Tmem119, Transmembrane protein 119, Rattus norvegicus

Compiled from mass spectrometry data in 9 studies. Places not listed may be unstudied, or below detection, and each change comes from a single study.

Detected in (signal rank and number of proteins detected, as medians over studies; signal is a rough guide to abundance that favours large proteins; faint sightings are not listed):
• bone marrow mesenchymal stromal cells: no. 830 of 7300 (1 study)
• cardiac fibroblasts: no. 1400 of 2800 (1 study)
• lung: no. 2700 of 5100 (1 study)
• left atrium: no. 3100 of 5600 (1 study)
• cardiomyocytes: no. 3000 of 4700 (2 studies, 2600 to 3400)
• right atrium: no. 3500 of 5700 (1 study)

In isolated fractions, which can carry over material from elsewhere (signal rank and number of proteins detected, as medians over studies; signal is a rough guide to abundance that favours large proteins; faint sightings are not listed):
• L6 myoblasts, membranes: no. 340 of 6200 (1 study)

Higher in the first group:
• hippocampus of 8.5-month-old male rats; NHE6 knockout vs wild type: 1.7× (n=7)
• neonatal rat ventricular myocytes in culture; Tbx18 transduction vs GFP transduction: 1.7× (n=5)

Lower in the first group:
• membrane-enriched fraction of rat L6 myoblast cell line differentiated into myotubes; 3 days of differentiation vs undifferentiated myoblasts: 1.7× (n=3)
• membrane-enriched fraction of rat L6 myoblast cell line differentiated into myotubes; 7-day myotubes vs undifferentiated myoblasts: 2.9× (n=3)

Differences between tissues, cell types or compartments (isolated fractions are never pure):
• Rattus norvegicus; cardiac fibroblasts vs cardiomyocytes: 5.1× higher (n=3)
• heart tissue of rats; left atrium vs left ventricle: quantified only in left atrium (n=3)
• Rattus norvegicus; lung vs kidney: 8.2× higher (n=4)